# Aminopeptidase N (pepN), Escherichia coli

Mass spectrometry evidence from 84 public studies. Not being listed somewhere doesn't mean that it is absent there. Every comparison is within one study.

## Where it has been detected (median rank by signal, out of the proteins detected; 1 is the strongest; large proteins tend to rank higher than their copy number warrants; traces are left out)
cultured cells (Escherichia coli with Piromyces finnis)  rank 78 of 1600 (1 study)
cultured cells (Escherichia coli with Escherichia virus T7)  rank 170 of 2700 (1 study)
biofilm  rank 200 of 2100 (2 studies, 140 to 250)
cultured cells  rank 220 of 1600 (71 studies, middle half 150 to 300)
cultured cells (Escherichia coli with Escherichia phage hildybeyeler)  rank 320 of 2400 (1 study)
cultured cells (Escherichia coli with Eggerthella lenta)  rank 280 of 1300 (1 study)
adhered cells  rank 260 of 1000 (1 study)
SNU-C5 cells (Homo sapiens with Escherichia coli)  rank 3800 of 9100 (1 study)

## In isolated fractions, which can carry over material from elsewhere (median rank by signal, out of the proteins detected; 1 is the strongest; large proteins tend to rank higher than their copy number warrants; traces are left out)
cultured cells, Tris-soluble fraction  rank 110 of 830 (1 study)
culture medium (Escherichia phage lambda with Escherichia coli)  rank 160 of 1500 (1 study)
cultured cells, OOPS interphase  rank 160 of 1100 (1 study)
cultured cells, inclusion bodies  rank 170 of 1100 (1 study)
cultured cells, soluble fraction  rank 270 of 2100 (1 study)
cultured cells, soluble high molecular weight fraction  rank 260 of 1800 (1 study)
cultured cells, insoluble fraction  rank 390 of 1900 (3 studies, 150 to 590)
cultured cells, protein aggregates  rank 500 of 2400 (1 study)

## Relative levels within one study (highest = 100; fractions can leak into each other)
fractions of cultured cells: membrane vesicles, gradient fraction 11 100, membrane vesicles 87, membrane vesicles, gradient fraction 8 85, membrane vesicles, gradient fraction 10 82, down to membrane vesicles, gradient fraction 3 38
fractions of cultured cells: Tris-soluble fraction 100

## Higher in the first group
evolved K4Me1 vs K4e parental strain, during mevalonate production — engineered formatotrophic Escherichia coli K4 strains carrying the mevalonate pathway plasmid — 1.6× (n=4)
evolved K4Me2 vs K4e parental strain, during mevalonate production — engineered formatotrophic Escherichia coli K4 strains carrying the mevalonate pathway plasmid — 2.3× (n=4)
evolved K4Me2 vs K4e parental strain — engineered formatotrophic Escherichia coli K4 strains — 1.5× (n=3)
EPEC-0 infection (2 h) vs uninfected — human SNU-C5 colorectal cancer cells — 7.2× (n=2)
EPEC-1 infection (2 h) vs uninfected — human SNU-C5 colorectal cancer cells — 36× (n=2)
EPEC-2 infection (2 h) vs uninfected — human SNU-C5 colorectal cancer cells — 31× (n=2)
EPEC-1 TirAA infection (2 h) vs uninfected — human SNU-C5 colorectal cancer cells — 45× (n=2)

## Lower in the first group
periplasmic hGH production (DsbA signal peptide) vs empty vector — Escherichia coli W3110 Δrha cells carrying a rhamnose-inducible expression vector, grown in LB — 1.9× (n=3)
periplasmic hGH production (Hbp signal peptide) vs empty vector — Escherichia coli W3110 Δrha cells carrying a rhamnose-inducible expression vector, grown in LB — 1.5× (n=3)
90 min outgrowth vs stationary phase (0 min) — Escherichia coli K-12 cells growing in LB — 1.6× (n=2)
miaA deletion vs wild type — extraintestinal pathogenic Escherichia coli strain UTI89 grown in LB to mid-log phase — 2.1× (n=3)
sdsR deletion vs wild type — Escherichia coli K-12 MG1655 cells grown in Gutnick minimal medium and nitrogen-starved for 24 h — 1.3× (n=3)
nitroxoline-resistant mutant M10 vs wild type — Escherichia coli ATCC 25922 grown to early stationary phase in Mueller-Hinton broth — 1.8× (n=4)

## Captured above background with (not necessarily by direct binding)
Ap4A photoaffinity probe with UV vs beads only — streptavidin pull-downs from wild-type Escherichia coli cell lysate — 45× (n=3)
Ap4A photoaffinity probe vs control compound con-1 — streptavidin pull-downs from wild-type Escherichia coli cell lysate — 38× (n=3)
Ap4A photoaffinity probe with UV vs without UV — streptavidin pull-downs from wild-type Escherichia coli cell lysate — 25× (n=3)
Resc4 pull-down vs column without bait — soluble lysate of Escherichia coli on Ni-NTA columns — 8.3× (n=2)